Title: GDP-glucose

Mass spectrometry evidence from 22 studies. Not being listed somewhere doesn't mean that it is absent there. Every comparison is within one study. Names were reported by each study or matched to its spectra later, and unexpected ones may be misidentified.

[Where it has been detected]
- liver (Mus musculus)  4 studies
- heart (Mus musculus)  3 studies
- pancreas (Homo sapiens)  1 study
- pluripotent stem cells (Homo sapiens)  1 study
- induced neurons (Homo sapiens)  1 study
- HK-2 cells (Homo sapiens)  1 study
- 786-O cells (Homo sapiens)  1 study
- 786-M1A cells (Homo sapiens)  1 study
- 786-M2A cells (Homo sapiens)  1 study
- amniotic fluid (Homo sapiens)  1 study
- skin-derived cells (Homo sapiens)  1 study
- U2OS cells (Homo sapiens)  1 study
- lymphoblastoid cells (Homo sapiens)  1 study
- lung tumor (Homo sapiens)  1 study
- IMR-90 cells (Homo sapiens)  1 study
- kidney cortex (Mus musculus)  1 study
- kidney epithelial cells (Mus musculus)  1 study
- kidney (Mus musculus)  1 study
- lung (Mus musculus)  1 study
- frontal cortex (Mus musculus)  1 study
- extraocular muscle (Mus musculus)  1 study
- quadriceps muscle (Mus musculus)  1 study
- Pfa1 cells (Mus musculus)  1 study
- gastrocnemius muscle (Mus musculus)  1 study
- small cell lung cancer cells (Mus musculus)  1 study
- CD8+ T cells (Mus musculus)  1 study
- skeletal muscle (Oryctolagus cuniculus)  1 study

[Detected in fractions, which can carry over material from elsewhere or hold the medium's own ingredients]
- heart interstitial fluid, interstitial fluid (Mus musculus)  1 study
- kidney interstitial fluid, interstitial fluid (Mus musculus)  1 study
- liver interstitial fluid, interstitial fluid (Mus musculus)  1 study
- lung interstitial fluid, interstitial fluid (Mus musculus)  1 study

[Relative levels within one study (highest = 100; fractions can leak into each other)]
- Mus musculus: liver 100, lung 64, kidney 41, heart 36
- Mus musculus: liver interstitial fluid interstitial fluid 100, heart interstitial fluid interstitial fluid 47, lung interstitial fluid interstitial fluid 31, kidney interstitial fluid interstitial fluid 10

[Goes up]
- tamoxifen plus ferrostatin-1 vs tamoxifen alone (72 h) — culture medium of Pfa1 mouse embryonic fibroblast cells — 1.9-fold (n=5)

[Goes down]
- G6pd knockout vs G6pd control — activated splenic naive CD8+ T cells from male C57BL/6J mice, cultured with anti-CD3, anti-CD28 and IL-2 for 24 h — 30-fold (n=3)
- tamoxifen-induced GPX4 knockout (48 h) vs untreated — Pfa1 mouse embryonic fibroblast cells — 2.9-fold (n=5)
- tamoxifen-induced GPX4 knockout (72 h) vs untreated — culture medium of Pfa1 mouse embryonic fibroblast cells — 2-fold (n=5)

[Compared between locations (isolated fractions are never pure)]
- kidney vs heart interstitial fluid — Mus musculus interstitial fluid — 5.7-fold lower (n=8)
- liver vs heart — Mus musculus — 2.3-fold higher (n=8)
- lung vs heart — Mus musculus — 1.7-fold higher (n=7)